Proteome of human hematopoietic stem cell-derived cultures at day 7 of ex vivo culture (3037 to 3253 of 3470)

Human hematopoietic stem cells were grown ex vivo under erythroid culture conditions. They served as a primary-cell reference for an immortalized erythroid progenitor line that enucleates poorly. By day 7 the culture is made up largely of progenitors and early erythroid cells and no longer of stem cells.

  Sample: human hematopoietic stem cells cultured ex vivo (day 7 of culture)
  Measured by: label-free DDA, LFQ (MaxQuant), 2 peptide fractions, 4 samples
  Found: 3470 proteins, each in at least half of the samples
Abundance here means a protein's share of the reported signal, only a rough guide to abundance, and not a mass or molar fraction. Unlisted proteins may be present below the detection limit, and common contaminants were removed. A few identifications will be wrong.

rank	gene_name	accession	protein_name	abundance (ppm)	found_in
3037	MICOS13	Q5XKP0	MICOS complex subunit MIC13	11	2/4
3038	CASC3	O15234	Protein CASC3	11	2/4
3039	CCDC134	Q9H6E4	Coiled-coil domain-containing protein 134	11	2/4
3040	SYNRG	Q9UMZ2	Synergin gamma	11	3/4
3041	NUDT16L1	Q9BRJ7	Tudor-interacting repair regulator protein	11	2/4
3042	PPM1A	P35813	Protein phosphatase 1A	11	3/4
3043	NSUN4	Q96CB9	5-cytosine rRNA methyltransferase NSUN4	11	2/4
3044	GPD2	P43304	Glycerol-3-phosphate dehydrogenase, mitochondrial	11	3/4
3045	DARS2	Q6PI48	Aspartate--tRNA ligase, mitochondrial	11	4/4
3046	NCDN	Q9UBB6	Neurochondrin	11	2/4
3047	SEL1L	Q9UBV2	Protein sel-1 homolog 1	11	3/4
3048	C3	P01024	Complement C3	11	4/4
3049	UPF2	Q9HAU5	Regulator of nonsense transcripts 2	11	2/4
3050	CDCA8	Q53HL2	Borealin	11	2/4
3051	WAS	P42768	Actin nucleation-promoting factor WAS	11	2/4
3052	GMDS	O60547	GDP-mannose 4,6 dehydratase	11	4/4
3053	TFCP2	Q12800	Alpha-globin transcription factor CP2	11	3/4
3054	VPS53	Q5VIR6	Vacuolar protein sorting-associated protein 53 homolog	11	4/4
3055	EXOC2	Q96KP1	Exocyst complex component 2	11	2/4
3056	ASAH1	Q13510	Acid ceramidase	11	2/4
3057	NOP9	Q86U38	Nucleolar protein 9	11	3/4
3058	SDHD	O14521	Succinate dehydrogenase [ubiquinone] cytochrome b small subunit, mitochondrial	11	2/4
3059	HAUS5	O94927	HAUS augmin-like complex subunit 5	11	3/4
3060	RMND5A	Q9H871	E3 ubiquitin-protein transferase RMND5A	11	4/4
3061	MAP7D1	Q3KQU3	MAP7 domain-containing protein 1	11	3/4
3062	MDN1	Q9NU22	Midasin	10	3/4
3063	SMARCA2	P51531	SWI/SNF-related matrix-associated actin-dependent regulator of chromatin subfamily A member 2	10	3/4
3064	TMF1	P82094	TATA element modulatory factor	10	3/4
3065	TBK1	Q9UHD2	Serine/threonine-protein kinase TBK1	10	3/4
3066	ARL8A	Q96BM9	ADP-ribosylation factor-like protein 8A	10	2/4
3067	PLOD1	Q02809	Procollagen-lysine,2-oxoglutarate 5-dioxygenase 1	10	3/4
3068	TRMT6	Q9UJA5	tRNA (adenine(58)-N(1))-methyltransferase non-catalytic subunit TRM6	10	2/4
3069	SEC62	Q99442	Translocation protein SEC62	10	2/4
3070	SKA2	Q8WVK7	Spindle and kinetochore-associated protein 2	10	2/4
3071	PYCARD	Q9ULZ3	Apoptosis-associated speck-like protein containing a CARD	10	3/4
3072	STK3	Q13188	Serine/threonine-protein kinase 3	10	4/4
3073	STRN4	Q9NRL3	Striatin-4	10	2/4
3074	SCFD2	Q8WU76	Sec1 family domain-containing protein 2	10	3/4
3075	RRAGC/RRAGD	Q9HB90	Ras-related GTP-binding protein C	10	4/4
3076	MTHFS	P49914	5-formyltetrahydrofolate cyclo-ligase	10	2/4
3077	MCU	Q8NE86	Calcium uniporter protein, mitochondrial	10	2/4
3078	TMEM106B	Q9NUM4	Transmembrane protein 106B	10	2/4
3079	MTFR1L	Q9H019	Mitochondrial fission regulator 1-like	10	3/4
3080	HDAC6	Q9UBN7	Protein deacetylase HDAC6	10	3/4
3081	GFER	P55789	FAD-linked sulfhydryl oxidase ALR	10	2/4
3082	HTATIP2	Q9BUP3	Protein HTATIP2	9.9	2/4
3083	DNAJC6	O75061	Auxilin	9.8	2/4
3084	TMX2	Q9Y320	Thioredoxin-related transmembrane protein 2	9.8	2/4
3085	CERT1	Q9Y5P4	Ceramide transfer protein	9.7	3/4
3086	RABGAP1L	Q5R372	Rab GTPase-activating protein 1-like	9.7	2/4
3087	RPA3	P35244	Replication protein A 14 kDa subunit	9.7	3/4
3088	RBM19	Q9Y4C8	Probable RNA-binding protein 19	9.7	3/4
3089	ATG16L1	Q676U5	Autophagy-related protein 16-1	9.6	3/4
3090	NASP	P49321	Nuclear autoantigenic sperm protein	9.6	3/4
3091	SLC16A3	O15427	Monocarboxylate transporter 4	9.5	2/4
3092	PITHD1	Q9GZP4	PITH domain-containing protein 1	9.5	2/4
3093	OSBPL8	Q9BZF1	Oxysterol-binding protein-related protein 8	9.5	3/4
3094	ADAT2	Q7Z6V5	tRNA-specific adenosine deaminase 2	9.4	3/4
3095	GDI1	P31150	Rab GDP dissociation inhibitor alpha	9.4	3/4
3096	ERBIN	Q96RT1	Erbin	9.4	3/4
3097	VPS18	Q9P253	Vacuolar protein sorting-associated protein 18 homolog	9.4	4/4
3098	GORASP2	Q9H8Y8	Golgi reassembly-stacking protein 2	9.3	2/4
3099	RIF1	Q5UIP0	Telomere-associated protein RIF1	9.3	3/4
3100	REXO4	Q9GZR2	RNA exonuclease 4	9.3	2/4
3101	NCKIPSD	Q9NZQ3	NCK-interacting protein with SH3 domain	9.3	3/4
3102	MAN2A1	Q16706	Alpha-mannosidase 2	9.2	3/4
3103	CLSPN	Q9HAW4	Claspin	9.2	3/4
3104	PINX1	Q96BK5	PIN2/TERF1-interacting telomerase inhibitor 1	9.2	3/4
3105	TRAPPC6B	Q86SZ2	Trafficking protein particle complex subunit 6B	9.2	3/4
3106	TRIP12	Q14669	E3 ubiquitin-protein ligase TRIP12	9.2	4/4
3107	ITPK1	Q13572	Inositol-tetrakisphosphate 1-kinase	9.2	2/4
3108	INO80C	Q6PI98	INO80 complex subunit C	9.1	2/4
3109	GJA8	P48165	Gap junction alpha-8 protein	9.1	2/4
3110	UTP6	Q9NYH9	U3 small nucleolar RNA-associated protein 6 homolog	9.1	3/4
3111	WDR62	O43379	WD repeat-containing protein 62	9.1	3/4
3112	SLC40A1	Q9NP59	Ferroportin	9.1	2/4
3113	CENPV	Q7Z7K6	Centromere protein V	9.1	4/4
3114	RBPJ	Q06330	Recombining binding protein suppressor of hairless	9	3/4
3115	PDPR	Q8NCN5	Pyruvate dehydrogenase phosphatase regulatory subunit, mitochondrial	9	3/4
3116	POLR1A	O95602	DNA-directed RNA polymerase I subunit RPA1	9	3/4
3117	GFI1B	Q5VTD9	Zinc finger protein Gfi-1b	8.9	3/4
3118	ESPN	B1AK53	Espin	8.9	2/4
3119	ROCK1	Q13464	Rho-associated protein kinase 1	8.9	3/4
3120	DNAJB4	Q9UDY4	DnaJ homolog subfamily B member 4	8.9	3/4
3121	CEP97	Q8IW35	Centrosomal protein of 97 kDa	8.9	2/4
3122	MAD2L1BP	Q15013	MAD2L1-binding protein	8.8	3/4
3123	SMIM1	B2RUZ4	Small integral membrane protein 1	8.8	2/4
3124	SKIC2	Q15477	Superkiller complex protein 2	8.8	3/4
3125	RBBP6	Q7Z6E9	E3 ubiquitin-protein ligase RBBP6	8.8	2/4
3126	SNX17	Q15036	Sorting nexin-17	8.8	3/4
3127	SPATS2	Q86XZ4	Spermatogenesis-associated serine-rich protein 2	8.7	3/4
3128	BLOC1S2	Q6QNY1	Biogenesis of lysosome-related organelles complex 1 subunit 2	8.7	4/4
3129	POLE2	P56282	DNA polymerase epsilon subunit 2	8.7	2/4
3130	OSBPL11	Q9BXB4	Oxysterol-binding protein-related protein 11	8.7	2/4
3131	KANK2	Q63ZY3	KN motif and ankyrin repeat domain-containing protein 2	8.7	4/4
3132	ERAL1	O75616	GTPase Era, mitochondrial	8.6	2/4
3133	EHBP1L1	Q8N3D4	EH domain-binding protein 1-like protein 1	8.6	4/4
3134	COPS7A	Q9UBW8	COP9 signalosome complex subunit 7a	8.6	3/4
3135	SCAF1	Q9H7N4	Splicing factor, arginine/serine-rich 19	8.4	2/4
3136	HMOX2	P30519	Heme oxygenase 2	8.4	4/4
3137	IMPACT	Q9P2X3	Protein IMPACT	8.4	2/4
3138	YARS2	Q9Y2Z4	Tyrosine--tRNA ligase, mitochondrial	8.4	3/4
3139	BLOC1S4	Q9NUP1	Biogenesis of lysosome-related organelles complex 1 subunit 4	8.3	3/4
3140	CHD1	O14646	Chromodomain-helicase-DNA-binding protein 1	8.3	2/4
3141	ANKRD28	O15084	Serine/threonine-protein phosphatase 6 regulatory ankyrin repeat subunit A	8.3	2/4
3142	PPP2R5E	Q16537	Serine/threonine-protein phosphatase 2A 56 kDa regulatory subunit epsilon isoform	8.3	2/4
3143	SLC16A7	O60669	Monocarboxylate transporter 2	8.2	3/4
3144	RSBN1L	Q6PCB5	Lysine-specific demethylase RSBN1L	8.2	3/4
3145	GRK6/GRK5	P43250	G protein-coupled receptor kinase 6	8.2	4/4
3146	LRRC57	Q8N9N7	Leucine-rich repeat-containing protein 57	8.2	3/4
3147	USP16	Q9Y5T5	Ubiquitin carboxyl-terminal hydrolase 16	8.2	3/4
3148	STK39	Q9UEW8	STE20/SPS1-related proline-alanine-rich protein kinase	8.1	2/4
3149	ZC3H8	Q8N5P1	Zinc finger CCCH domain-containing protein 8	8.1	2/4
3150	DENND10/DENND10P1	Q8TCE6	DENN domain-containing protein 10	8.1	2/4
3151	ROMO1	P60602	Reactive oxygen species modulator 1	8.1	2/4
3152	UTP23	Q9BRU9	rRNA-processing protein UTP23 homolog	8	2/4
3153	MGST1	P10620	Microsomal glutathione S-transferase 1	8	2/4
3154	ARMCX3	Q9UH62	Armadillo repeat-containing X-linked protein 3	8	3/4
3155	RRP8	O43159	Ribosomal RNA-processing protein 8	8	4/4
3156	PTPRC	P08575	Receptor-type tyrosine-protein phosphatase C	7.9	4/4
3157	POLR2M	P0CAP2	DNA-directed RNA polymerase II subunit GRINL1A	7.9	2/4
3158	ZNF592	Q92610	Zinc finger protein 592	7.9	3/4
3159	CDCA2	Q69YH5	Cell division cycle-associated protein 2	7.9	3/4
3160	SNX27	Q96L92	Sorting nexin-27	7.9	2/4
3161	BTAF1	O14981	TATA-binding protein-associated factor 172	7.9	2/4
3162	MCL1	Q07820	Induced myeloid leukemia cell differentiation protein Mcl-1	7.9	2/4
3163	BAZ1A	Q9NRL2	Bromodomain adjacent to zinc finger domain protein 1A	7.9	3/4
3164	MBOAT7	Q96N66	Membrane-bound acylglycerophosphatidylinositol O-acyltransferase MBOAT7	7.9	2/4
3165	ERH	P84090	Enhancer of rudimentary homolog	7.9	2/4
3166	HAUS2	Q9NVX0	HAUS augmin-like complex subunit 2	7.8	4/4
3167	YJU2	Q9BW85	Splicing factor YJU2	7.8	2/4
3168	MLEC	Q14165	Malectin	7.8	2/4
3169	ITCH	Q96J02	E3 ubiquitin-protein ligase Itchy homolog	7.8	2/4
3170	CCDC59	Q9P031	Thyroid transcription factor 1-associated protein 26	7.8	2/4
3171	TRIM5	Q9C035	Tripartite motif-containing protein 5	7.8	3/4
3172	PUM3	Q15397	Pumilio homolog 3	7.7	4/4
3173	TERF2	Q15554	Telomeric repeat-binding factor 2	7.7	2/4
3174	DDHD1	Q8NEL9	Phospholipase DDHD1	7.7	2/4
3175	INTS4	Q96HW7	Integrator complex subunit 4	7.7	3/4
3176	POLR3C	Q9BUI4	DNA-directed RNA polymerase III subunit RPC3	7.7	4/4
3177	ATG101	Q9BSB4	Autophagy-related protein 101	7.6	2/4
3178	BOD1L1	Q8NFC6	Biorientation of chromosomes in cell division protein 1-like 1	7.6	3/4
3179	MLST8	Q9BVC4	Target of rapamycin complex subunit LST8	7.6	2/4
3180	ODF2	Q5BJF6	Outer dense fiber protein 2	7.6	2/4
3181	DEF6	Q9H4E7	Differentially expressed in FDCP 6 homolog	7.6	2/4
3182	TBC1D10B	Q4KMP7	TBC1 domain family member 10B	7.6	2/4
3183	IMPDH1	P20839	Inosine-5'-monophosphate dehydrogenase 1	7.6	4/4
3184	VPS50	Q96JG6	Syndetin	7.6	3/4
3185	LCMT1	Q9UIC8	Leucine carboxyl methyltransferase 1	7.5	3/4
3186	CCDC117	Q8IWD4	Coiled-coil domain-containing protein 117	7.5	2/4
3187	TFIP11	Q9UBB9	Tuftelin-interacting protein 11	7.5	2/4
3188	TMEM126A	Q9H061	Transmembrane protein 126A	7.5	2/4
3189	NUF2	Q9BZD4	Kinetochore protein Nuf2	7.4	2/4
3190	NEMF	O60524	Ribosome quality control complex subunit NEMF	7.4	2/4
3191	MAP3K20	Q9NYL2	Mitogen-activated protein kinase kinase kinase 20	7.4	2/4
3192	CLPTM1	O96005	Putative lipid scramblase CLPTM1	7.2	2/4
3193	ATP2C1	P98194	Calcium-transporting ATPase type 2C member 1	7.2	2/4
3194	PUDP	Q08623	Pseudouridine-5'-phosphatase	7.2	2/4
3195	TUBGCP2	Q9BSJ2	Gamma-tubulin complex component 2	7.2	2/4
3196	TMOD1	P28289	Tropomodulin-1	7.2	4/4
3197	GSTZ1	O43708	Maleylacetoacetate isomerase	7.2	3/4
3198	ARL1	P40616	ADP-ribosylation factor-like protein 1	7.2	3/4
3199	RHOT2	Q8IXI1	Mitochondrial Rho GTPase 2	7.2	3/4
3200	GTF2E2	P29084	Transcription initiation factor IIE subunit beta	7.2	2/4
3201	ARHGAP4	P98171	Rho GTPase-activating protein 4	7.1	3/4
3202	TACO1	Q9BSH4	Translational activator of cytochrome c oxidase 1	7.1	3/4
3203	ARSB	P15848	Arylsulfatase B	7.1	2/4
3204	CSNK1D/CSNK1E	P48730	Casein kinase I isoform delta	7.1	2/4
3205	RSBN1	Q5VWQ0	Lysine-specific demethylase 9	7.1	2/4
3206	ASCC2	Q9H1I8	Activating signal cointegrator 1 complex subunit 2	7.1	4/4
3207	NT5DC2	Q9H857	5'-nucleotidase domain-containing protein 2	7	2/4
3208	PTPN23	Q9H3S7	Tyrosine-protein phosphatase non-receptor type 23	6.9	2/4
3209	RBM12B	Q8IXT5	RNA-binding protein 12B	6.9	2/4
3210	ZFAND2B	Q8WV99	AN1-type zinc finger protein 2B	6.9	3/4
3211	ZNHIT3	Q15649	Zinc finger HIT domain-containing protein 3	6.8	2/4
3212	SMARCD1	Q96GM5	SWI/SNF-related matrix-associated actin-dependent regulator of chromatin subfamily D member 1	6.8	2/4
3213	POLE4	Q9NR33	DNA polymerase epsilon subunit 4	6.8	2/4
3214	VPS36	Q86VN1	Vacuolar protein-sorting-associated protein 36	6.8	2/4
3215	MFN1	Q8IWA4	Mitofusin-1	6.8	2/4
3216	ATAD2	Q6PL18	ATPase family AAA domain-containing protein 2	6.8	3/4
3217	APCS	P02743	Serum amyloid P-component	6.7	2/4
3218	MAP4K4/TNIK	O95819	Mitogen-activated protein kinase kinase kinase kinase 4	6.7	2/4
3219	GCAT	O75600	2-amino-3-ketobutyrate coenzyme A ligase, mitochondrial	6.7	3/4
3220	IRF3	Q14653	Interferon regulatory factor 3	6.7	2/4
3221	MRPL30	Q8TCC3	Large ribosomal subunit protein uL30m	6.7	2/4
3222	ABCB10	Q9NRK6	ATP-binding cassette sub-family B member 10, mitochondrial	6.6	4/4
3223	SLC30A1	Q9Y6M5	Proton-coupled zinc antiporter SLC30A1	6.6	3/4
3224	CKAP2	Q8WWK9	Cytoskeleton-associated protein 2	6.6	2/4
3225	ATPAF1	Q5TC12	ATP synthase mitochondrial F1 complex assembly factor 1	6.6	4/4
3226	MRPL52	Q86TS9	Large ribosomal subunit protein mL52	6.5	2/4
3227	VTI1A	Q96AJ9	Vesicle transport through interaction with t-SNAREs homolog 1A	6.5	2/4
3228	USP34	Q70CQ2	Ubiquitin carboxyl-terminal hydrolase 34	6.5	3/4
3229	TARBP2	Q15633	RISC-loading complex subunit TARBP2	6.4	2/4
3230	POLR3K	Q9Y2Y1	DNA-directed RNA polymerase III subunit RPC10	6.4	2/4
3231	MKRN1	Q9UHC7	E3 ubiquitin-protein ligase makorin-1	6.4	2/4
3232	MACROD1	Q9BQ69	ADP-ribose glycohydrolase MACROD1	6.4	2/4
3233	ACSF3	Q4G176	Malonate--CoA ligase ACSF3, mitochondrial	6.4	3/4
3234	EXOC6	Q8TAG9	Exocyst complex component 6	6.4	2/4
3235	FAM118A	Q9NWS6	Protein FAM118A	6.4	3/4
3236	TAF6	P49848	Transcription initiation factor TFIID subunit 6	6.3	2/4
3237	NEDD4L	Q96PU5	E3 ubiquitin-protein ligase NEDD4-like	6.3	3/4
3238	LIG3	P49916	DNA ligase 3	6.3	4/4
3239	RAD51	Q06609	DNA repair protein RAD51 homolog 1	6.3	2/4
3240	FER	P16591	Tyrosine-protein kinase Fer	6.3	2/4
3241	SACM1L	Q9NTJ5	Phosphatidylinositol-3-phosphatase SAC1	6.3	2/4
3242	RBM24/RBM38	Q9BX46	RNA-binding protein 24	6.3	2/4
3243	CMTR1	Q8N1G2	Cap-specific mRNA (nucleoside-2'-O-)-methyltransferase 1	6.3	3/4
3244	PRC1	O43663	Protein regulator of cytokinesis 1	6.3	2/4
3245	CHD1L	Q86WJ1	Chromodomain-helicase-DNA-binding protein 1-like	6.3	2/4
3246	PLCB3	Q01970	1-phosphatidylinositol 4,5-bisphosphate phosphodiesterase beta-3	6.3	3/4
3247	TMED5	Q9Y3A6	Transmembrane emp24 domain-containing protein 5	6.3	2/4
3248	PHRF1	Q9P1Y6	PHD and RING finger domain-containing protein 1	6.3	2/4
3249	TRIM58	Q8NG06	E3 ubiquitin-protein ligase TRIM58	6.2	2/4
3250	NOM1	Q5C9Z4	Nucleolar MIF4G domain-containing protein 1	6.2	3/4
3251	SEC24B	O95487	Protein transport protein Sec24B	6.2	2/4
3252	BACC1	Q8IXM2	BPTF-associated chromatin complex component 1	6.2	2/4
3253	TRMT2A	Q8IZ69	tRNA (uracil-5-)-methyltransferase homolog A	6.2	2/4